**Haloferax volcanii HVO_2425, GNAT family acetyltransferase**

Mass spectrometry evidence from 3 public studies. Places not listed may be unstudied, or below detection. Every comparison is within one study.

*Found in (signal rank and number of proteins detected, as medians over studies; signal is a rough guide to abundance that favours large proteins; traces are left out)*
cultured cells | #470 of 2100 (2 studies, 430 to 500)

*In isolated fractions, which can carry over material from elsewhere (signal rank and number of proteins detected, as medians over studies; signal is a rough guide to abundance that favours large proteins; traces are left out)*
cultured cells, soluble fraction | #180 of 2200 (1 study)
cultured cells, membranes | #280 of 2200 (1 study)